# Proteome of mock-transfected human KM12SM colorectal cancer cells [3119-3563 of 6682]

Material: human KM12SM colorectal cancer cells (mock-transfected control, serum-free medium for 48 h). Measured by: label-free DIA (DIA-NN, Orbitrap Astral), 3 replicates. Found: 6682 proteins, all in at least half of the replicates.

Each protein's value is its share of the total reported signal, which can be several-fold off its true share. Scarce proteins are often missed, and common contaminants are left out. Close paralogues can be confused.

MPHOSPH6 [Q99547]: 36 ppm; AIDA [Q96BJ3]: 36 ppm; COG2 [Q14746]: 36 ppm; POGLUT1 [Q8NBL1]: 36 ppm; PIK3AP1 [Q6ZUJ8]: 36 ppm; POLR3E [Q9NVU0]: 36 ppm; IFRD2 [Q12894]: 36 ppm; ATL2 [Q8NHH9]: 36 ppm; PPP2R5A [Q15172]: 36 ppm; NPEPL1 [Q8NDH3]: 36 ppm; NECTIN2 [Q92692]: 36 ppm; RPL37 [P61927]: 36 ppm; MAP1S [Q66K74]: 36 ppm; IKBIP [Q70UQ0]: 36 ppm; MICU2 [Q8IYU8]: 36 ppm; DHRS11 [Q6UWP2]: 36 ppm; COMP [P49747]: 36 ppm; ANKFY1 [Q9P2R3]: 36 ppm; SEMA4B [Q9NPR2]: 36 ppm; FGFR4 [P22455]: 35 ppm; SCAMP1 [O15126]: 35 ppm; FUNDC2 [Q9BWH2]: 35 ppm; GIT2 [Q14161]: 35 ppm; SSU72 [Q9NP77]: 35 ppm; ABR [Q12979]: 35 ppm; C5orf22 [Q49AR2]: 35 ppm; GOLIM4 [O00461]: 35 ppm; PATL1 [Q86TB9]: 35 ppm; ATP8B1 [O43520]: 35 ppm.
URI1 [O94763]: 35 ppm; CD58 [P19256]: 35 ppm; ANKZF1 [Q9H8Y5]: 35 ppm; WWP2 [O00308]: 35 ppm; DSC2 [Q02487]: 35 ppm; DUSP3 [P51452]: 35 ppm; TELO2 [Q9Y4R8]: 35 ppm; HDAC3 [O15379]: 35 ppm; SLC30A7 [Q8NEW0]: 35 ppm; UTP25 [Q68CQ4]: 35 ppm; UBE4A [Q14139]: 35 ppm; FAM114A2 [Q9NRY5]: 35 ppm; SMG6 [Q86US8]: 35 ppm; PRKCA [P17252]: 35 ppm; ATP6V0A1 [Q93050]: 35 ppm; COG3 [Q96JB2]: 35 ppm; NDUFB11 [Q9NX14]: 35 ppm; SETD3 [Q86TU7]: 35 ppm; ZNF316 [A6NFI3]: 35 ppm; YTHDC2 [Q9H6S0]: 35 ppm; PARD6B [Q9BYG5]: 35 ppm; BCS1L [Q9Y276]: 35 ppm; SMARCAL1 [Q9NZC9]: 35 ppm; DDX20 [Q9UHI6]: 35 ppm; RNF169 [Q8NCN4]: 35 ppm; TAF7 [Q15545]: 35 ppm; MRPL39 [Q9NYK5]: 35 ppm; BUD23 [O43709]: 35 ppm; ISCA1 [Q9BUE6]: 35 ppm.
SDR39U1 [Q9NRG7]: 35 ppm; PWP1 [Q13610]: 35 ppm; PON2 [Q15165]: 35 ppm; RHOF [Q9HBH0]: 35 ppm; THOC7 [Q6I9Y2]: 35 ppm; SUGP2 [Q8IX01]: 35 ppm; OSBPL1A [Q9BXW6]: 35 ppm; RARRES1 [P49788]: 35 ppm; KIAA1143 [Q96AT1]: 35 ppm; MRPS31 [Q92665]: 35 ppm; NUSAP1 [Q9BXS6]: 35 ppm; TRIP13 [Q15645]: 35 ppm; DHODH [Q02127]: 35 ppm; FYCO1 [Q9BQS8]: 35 ppm; SUN1 [O94901]: 35 ppm; NUDT1 [P36639]: 35 ppm; FAM83H [Q6ZRV2]: 35 ppm; RCN2 [Q14257]: 35 ppm; GFM2 [Q969S9]: 35 ppm; SFXN4 [Q6P4A7]: 35 ppm; DTD1 [Q8TEA8]: 34 ppm; SMAD4 [Q13485]: 34 ppm; PTPN12 [Q05209]: 34 ppm; PTPN2 [P17706]: 34 ppm; GRN [P28799]: 34 ppm; MANBA [O00462]: 34 ppm; SUN2 [Q9UH99]: 34 ppm; PRRC2A [P48634]: 34 ppm; ACSL5 [Q9ULC5]: 34 ppm.
DNHD1 [Q96M86]: 34 ppm, found in 2 of 3; RTN4IP1 [Q8WWV3]: 34 ppm; CASP7 [P55210]: 34 ppm; CCDC59 [Q9P031]: 34 ppm; MTR [Q99707]: 34 ppm; RIPOR1 [Q6ZS17]: 34 ppm; TRMT2A [Q8IZ69]: 34 ppm; RABL6 [Q3YEC7]: 34 ppm; PPP1R10 [Q96QC0]: 34 ppm; TMEM30B [Q3MIR4]: 34 ppm; CDK7 [P50613]: 34 ppm; DDHD1 [Q8NEL9]: 34 ppm; UPF3B [Q9BZI7]: 34 ppm; TMEM209 [Q96SK2]: 34 ppm; NELFA [Q9H3P2]: 34 ppm; FAM114A1 [Q8IWE2]: 34 ppm; PRORP [O15091]: 34 ppm; NELFB [Q8WX92]: 34 ppm; COMTD1 [Q86VU5]: 34 ppm; CXorf38 [Q8TB03]: 34 ppm; QPCTL [Q9NXS2]: 34 ppm; CALM1/CALM2/CALM3 [P0DP23]: 34 ppm; SLC25A20 [O43772]: 34 ppm; C17orf75 [Q9HAS0]: 34 ppm; CLN5 [O75503]: 34 ppm; ITSN2 [Q9NZM3]: 34 ppm; GATAD2A [Q86YP4]: 34 ppm; PPP1R2 [P41236]: 34 ppm; ERCC6L [Q2NKX8]: 34 ppm.
RIF1 [Q5UIP0]: 34 ppm; PTPN6 [P29350]: 34 ppm; WBP2 [Q969T9]: 34 ppm; DIS3L2 [Q8IYB7]: 34 ppm; DHRS7B [Q6IAN0]: 34 ppm; URB1 [O60287]: 34 ppm; S100A14 [Q9HCY8]: 34 ppm; UBE4B [O95155]: 34 ppm; ATXN3 [P54252]: 34 ppm; UTP11 [Q9Y3A2]: 34 ppm; IRF6 [O14896]: 34 ppm; STK38 [Q15208]: 34 ppm; CAVIN1 [Q6NZI2]: 34 ppm; PLD2 [O14939]: 34 ppm; LPP [Q93052]: 34 ppm; ESD [P10768]: 34 ppm; TBCE [Q15813]: 33 ppm; LYPLAL1 [Q5VWZ2]: 33 ppm; WDR33 [Q9C0J8]: 33 ppm; NADSYN1 [Q6IA69]: 33 ppm; NRBP1 [Q9UHY1]: 33 ppm; SLC4A7 [Q9Y6M7]: 33 ppm; EEFSEC [P57772]: 33 ppm; EXOC2 [Q96KP1]: 33 ppm; DAPK3 [O43293]: 33 ppm; CLASP2 [O75122]: 33 ppm; AAGAB [Q6PD74]: 33 ppm; DHX29 [Q7Z478]: 33 ppm; TMEM160 [Q9NX00]: 33 ppm.
PRP4K [Q13523]: 33 ppm; NECAP1 [Q8NC96]: 33 ppm; TLE3 [Q04726]: 33 ppm; ATPAF2 [Q8N5M1]: 33 ppm; TMEM223 [A0PJW6]: 33 ppm; ARG1 [P05089]: 33 ppm; TOM1 [O60784]: 33 ppm; CLPTM1 [O96005]: 33 ppm; XRCC4 [Q13426]: 33 ppm; GGPS1 [O95749]: 33 ppm; THG1L [Q9NWX6]: 33 ppm; GABPA [Q06546]: 33 ppm; MMS19 [Q96T76]: 33 ppm; SLC20A1 [Q8WUM9]: 33 ppm; METTL13 [Q8N6R0]: 33 ppm; PDPK1 [O15530]: 33 ppm; DOCK6 [Q96HP0]: 33 ppm; CEBPZ [Q03701]: 33 ppm; HRAS [P01112]: 33 ppm; BRAT1 [Q6PJG6]: 33 ppm; PRKCG [P05129]: 33 ppm, found in 2 of 3; ARL2BP [Q9Y2Y0]: 33 ppm; ABCG2 [Q9UNQ0]: 33 ppm; CRLF3 [Q8IUI8]: 33 ppm; PPP4R3B [Q5MIZ7]: 33 ppm; IFIT5 [Q13325]: 33 ppm; CCNB2 [O95067]: 33 ppm; LANCL2 [Q9NS86]: 33 ppm; HDAC6 [Q9UBN7]: 33 ppm.
MRRF [Q96E11]: 33 ppm; HMMR [O75330]: 33 ppm; RPP25 [Q9BUL9]: 33 ppm; C1GALT1C1 [Q96EU7]: 33 ppm; HAUS5 [O94927]: 33 ppm; JPT2 [Q9H910]: 33 ppm; TNFRSF10B [O14763]: 33 ppm; RNF214 [Q8ND24]: 33 ppm; DIPK2A [Q8NDZ4]: 33 ppm; SGPL1 [O95470]: 33 ppm; RPAP3 [Q9H6T3]: 33 ppm; NCBP3 [Q53F19]: 33 ppm; DBI [P07108]: 33 ppm; PEX3 [P56589]: 33 ppm; CROCC [Q5TZA2]: 33 ppm; NUCKS1 [Q9H1E3]: 33 ppm; MAD1L1 [Q9Y6D9]: 33 ppm; POLB [P06746]: 33 ppm; STAT6 [P42226]: 33 ppm; LUZP1 [Q86V48]: 33 ppm; RPL7L1 [Q6DKI1]: 33 ppm; DDX55 [Q8NHQ9]: 32 ppm; THOC6 [Q86W42]: 32 ppm; NUP188 [Q5SRE5]: 32 ppm; HPCAL1 [P37235]: 32 ppm; PEF1 [Q9UBV8]: 32 ppm; CGGBP1 [Q9UFW8]: 32 ppm; CDC40 [O60508]: 32 ppm; POLR3C [Q9BUI4]: 32 ppm.
VAMP8 [Q9BV40]: 32 ppm; MAVS [Q7Z434]: 32 ppm; TDRD7 [Q8NHU6]: 32 ppm; MAPKAPK3 [Q16644]: 32 ppm; MBD2 [Q9UBB5]: 32 ppm; USP8 [P40818]: 32 ppm; TAMM41 [Q96BW9]: 32 ppm; ARR3 [P36575]: 32 ppm; GSK3A [P49840]: 32 ppm; PPP6R1 [Q9UPN7]: 32 ppm; SLC12A7 [Q9Y666]: 32 ppm; NCDN [Q9UBB6]: 32 ppm; KLF5 [Q13887]: 32 ppm; VPS53 [Q5VIR6]: 32 ppm; RBBP5 [Q15291]: 32 ppm; DHX33 [Q9H6R0]: 32 ppm; LEMD3 [Q9Y2U8]: 32 ppm; TRMT1 [Q9NXH9]: 32 ppm; NADK2 [Q4G0N4]: 32 ppm; UBR7 [Q8N806]: 32 ppm; GTF2H1 [P32780]: 32 ppm; RAB9A [P51151]: 32 ppm; RFX3 [P48380]: 32 ppm; ENDOD1 [O94919]: 32 ppm; PLCG1 [P19174]: 32 ppm; ZBTB8OS [Q8IWT0]: 32 ppm; UBE2R2 [Q712K3]: 32 ppm; KNSTRN [Q9Y448]: 32 ppm; VILL [O15195]: 32 ppm.
TFIP11 [Q9UBB9]: 32 ppm; RAB22A [Q9UL26]: 32 ppm; PPOX [P50336]: 32 ppm; KCTD3 [Q9Y597]: 32 ppm; MED17 [Q9NVC6]: 32 ppm; MAK16 [Q9BXY0]: 32 ppm; NDUFS5 [O43920]: 32 ppm; SNX17 [Q15036]: 32 ppm; LYRM4 [Q9HD34]: 32 ppm; REXO4 [Q9GZR2]: 32 ppm; PRIM1 [P49642]: 32 ppm; ZC3H13 [Q5T200]: 32 ppm; NDUFA2 [O43678]: 32 ppm; SMAP2 [Q8WU79]: 32 ppm; REL [Q04864]: 32 ppm; DMAC2 [Q9NW81]: 32 ppm; SRBD1 [Q8N5C6]: 32 ppm; TBK1 [Q9UHD2]: 32 ppm; B4GALT1 [P15291]: 32 ppm; MRE11 [P49959]: 31 ppm; KIF20B [Q96Q89]: 31 ppm; CDCA8 [Q53HL2]: 31 ppm; PHF23 [Q9BUL5]: 31 ppm; URB2 [Q14146]: 31 ppm; ATG101 [Q9BSB4]: 31 ppm; GALNT6 [Q8NCL4]: 31 ppm; MRPL53 [Q96EL3]: 31 ppm; AGK [Q53H12]: 31 ppm; DHX8 [Q14562]: 31 ppm.
CRACR2A [Q9BSW2]: 31 ppm; WDR74 [Q6RFH5]: 31 ppm; SORT1 [Q99523]: 31 ppm; METTL16 [Q86W50]: 31 ppm; ZWILCH [Q9H900]: 31 ppm; DDX51 [Q8N8A6]: 31 ppm; MRPS30 [Q9NP92]: 31 ppm; CSNK1D [P48730]: 31 ppm; INTS14 [Q96SY0]: 31 ppm; MED14 [O60244]: 31 ppm; PLD1 [Q13393]: 31 ppm; USP16 [Q9Y5T5]: 31 ppm; EXOC5 [O00471]: 31 ppm; ELMOD2 [Q8IZ81]: 31 ppm; SZRD1 [Q7Z422]: 31 ppm; CD46 [P15529]: 31 ppm; MLYCD [O95822]: 31 ppm; GPC4 [O75487]: 31 ppm; DCP1B [Q8IZD4]: 31 ppm; SHPK [Q9UHJ6]: 31 ppm; SNAP23 [O00161]: 31 ppm; EML3 [Q32P44]: 31 ppm; ZFAND6 [Q6FIF0]: 31 ppm; FTO [Q9C0B1]: 31 ppm; PIK3R1 [P27986]: 31 ppm; HAUS6 [Q7Z4H7]: 31 ppm; QTRT2 [Q9H974]: 31 ppm; SLC29A1 [Q99808]: 31 ppm; CORO2A [Q92828]: 31 ppm.
USF1 [P22415]: 31 ppm; ACAP2 [Q15057]: 31 ppm; DUS3L [Q96G46]: 31 ppm; WARS2 [Q9UGM6]: 31 ppm; EPS15 [P42566]: 31 ppm; VPS45 [Q9NRW7]: 31 ppm; WDR70 [Q9NW82]: 31 ppm; FAM98A [Q8NCA5]: 31 ppm; MRM1 [Q6IN84]: 31 ppm; METTL14 [Q9HCE5]: 31 ppm; CDS1 [Q92903]: 31 ppm; VSNL1 [P62760]: 31 ppm; STAP2 [Q9UGK3]: 31 ppm; MAGED2 [Q9UNF1]: 31 ppm; MCAT [Q8IVS2]: 31 ppm; RAB3GAP1 [Q15042]: 31 ppm; CUX1 [P39880]: 31 ppm; NAA16 [Q6N069]: 31 ppm; LDB1 [Q86U70]: 31 ppm; STARD10 [Q9Y365]: 31 ppm; GBE1 [Q04446]: 31 ppm; GTPBP1 [O00178]: 31 ppm; CSRP3 [P50461]: 31 ppm; PPIP5K2 [O43314]: 31 ppm; MB21D2 [Q8IYB1]: 31 ppm; PRDM10 [Q9NQV6]: 31 ppm; LAMTOR2 [Q9Y2Q5]: 31 ppm; NDUFS8 [O00217]: 31 ppm; MUC13 [Q9H3R2]: 31 ppm.
CHD8 [Q9HCK8]: 31 ppm; FAM83B [Q5T0W9]: 31 ppm; UAP1 [Q16222]: 31 ppm; MAN2B1 [O00754]: 31 ppm; PWP2 [Q15269]: 31 ppm; PIBF1 [Q8WXW3]: 31 ppm; DDT [P30046]: 31 ppm; RALBP1 [Q15311]: 30 ppm; LRRC1 [Q9BTT6]: 30 ppm; POLA1 [P09884]: 30 ppm; POLR3F [Q9H1D9]: 30 ppm; NOL8 [Q76FK4]: 30 ppm; UBL5 [Q9BZL1]: 30 ppm; TOP2B [Q02880]: 30 ppm; WDR48 [Q8TAF3]: 30 ppm; TBXAS1 [P24557]: 30 ppm; ACTR10 [Q9NZ32]: 30 ppm; OSBPL2 [Q9H1P3]: 30 ppm; DHX35 [Q9H5Z1]: 30 ppm; ZPR1 [O75312]: 30 ppm; ZMIZ2 [Q8NF64]: 30 ppm; MAP2K4 [P45985]: 30 ppm; PAAF1 [Q9BRP4]: 30 ppm; RCOR3 [Q9P2K3]: 30 ppm; CCNT1 [O60563]: 30 ppm; CUSTOS [Q96C57]: 30 ppm; DVL2 [O14641]: 30 ppm; HINT2 [Q9BX68]: 30 ppm; RDH14 [Q9HBH5]: 30 ppm.
ATP9A [O75110]: 30 ppm; TOM1L1 [O75674]: 30 ppm; MRPL49 [Q13405]: 30 ppm; ANK3 [Q12955]: 30 ppm; GTPBP8 [Q8N3Z3]: 30 ppm; RICTOR [Q6R327]: 30 ppm; MTUS1 [Q9ULD2]: 30 ppm; HMBS [P08397]: 30 ppm; KIF1C [O43896]: 30 ppm; RRAGA [Q7L523]: 30 ppm; ADAP1 [O75689]: 30 ppm; KIF4A [O95239]: 30 ppm; DOCK1 [Q14185]: 30 ppm; GTF2H2C [Q6P1K8]: 30 ppm; POLR2G [P62487]: 30 ppm; DNAJC1 [Q96KC8]: 30 ppm; ECE1 [P42892]: 30 ppm; SLC9A1 [P19634]: 30 ppm; BAG6 [P46379]: 30 ppm; BAIAP2 [Q9UQB8]: 30 ppm; MED1 [Q15648]: 30 ppm; ZNF593 [O00488]: 30 ppm; PHKG2 [P15735]: 29 ppm; VAMP7 [P51809]: 29 ppm; NCKAP5 [O14513]: 29 ppm; MEN1 [O00255]: 29 ppm; EXOSC1 [Q9Y3B2]: 29 ppm; BAG5 [Q9UL15]: 29 ppm; FCSK [Q8N0W3]: 29 ppm.
CNOT11 [Q9UKZ1]: 29 ppm; PARVA [Q9NVD7]: 29 ppm; STAT5B [P51692]: 29 ppm; WDR75 [Q8IWA0]: 29 ppm; MYO1G [B0I1T2]: 29 ppm; CANT1 [Q8WVQ1]: 29 ppm; RSBN1 [Q5VWQ0]: 29 ppm; SVIL [O95425]: 29 ppm; RAB29 [O14966]: 29 ppm; AAR2 [Q9Y312]: 29 ppm; TERF2 [Q15554]: 29 ppm; PCTP [Q9UKL6]: 29 ppm; C2orf49 [Q9BVC5]: 29 ppm; MMTAG2 [Q9BU76]: 29 ppm; NT5C2 [P49902]: 29 ppm; CLK3 [P49761]: 29 ppm; MRPL35 [Q9NZE8]: 29 ppm; AKAP8L [Q9ULX6]: 29 ppm; PPAN [Q9NQ55]: 29 ppm; DCAF11 [Q8TEB1]: 29 ppm; PIK3C2A [O00443]: 29 ppm; PDE6D [O43924]: 29 ppm; MED20 [Q9H944]: 29 ppm; RAB20 [Q9NX57]: 29 ppm; ABHD17C [Q6PCB6]: 29 ppm; CDS2 [O95674]: 29 ppm; DHTKD1 [Q96HY7]: 29 ppm; FSAF1 [Q8NDD1]: 29 ppm; ATAD1 [Q8NBU5]: 29 ppm.
SMG9 [Q9H0W8]: 29 ppm; DAZAP1 [Q96EP5]: 29 ppm; PARP4 [Q9UKK3]: 29 ppm; ERCC2 [P18074]: 29 ppm; MFSD10 [Q14728]: 29 ppm; TERF2IP [Q9NYB0]: 29 ppm; CHML [P26374]: 29 ppm; GOLGA7 [Q7Z5G4]: 29 ppm; RAB8B [Q92930]: 28 ppm; PPIF [P30405]: 28 ppm; REPS1 [Q96D71]: 28 ppm; CDC23 [Q9UJX2]: 28 ppm; SPIN1 [Q9Y657]: 28 ppm; TIMM23 [O14925]: 28 ppm; CHD7 [Q9P2D1]: 28 ppm; GALNT12 [Q8IXK2]: 28 ppm; RWDD4 [Q6NW29]: 28 ppm; TAF9 [Q16594]: 28 ppm; EXOSC3 [Q9NQT5]: 28 ppm; MRPL20 [Q9BYC9]: 28 ppm; PRKCD [Q05655]: 28 ppm; EPHX2 [P34913]: 28 ppm; TRAF2 [Q12933]: 28 ppm; UPP1 [Q16831]: 28 ppm; FRK [P42685]: 28 ppm; EXOC6 [Q8TAG9]: 28 ppm; AP2A2 [O94973]: 28 ppm; ORC4 [O43929]: 28 ppm; DNAJB4 [Q9UDY4]: 28 ppm.
PTGR3 [Q8N4Q0]: 28 ppm; MAPKAPK2 [P49137]: 28 ppm; TMEM135 [Q86UB9]: 28 ppm; NOL6 [Q9H6R4]: 28 ppm; KIF21A [Q7Z4S6]: 28 ppm; PPFIA3 [O75145]: 28 ppm; CLASP1 [Q7Z460]: 28 ppm; DHX57 [Q6P158]: 28 ppm; ITGB5 [P18084]: 28 ppm; TERF1 [P54274]: 28 ppm.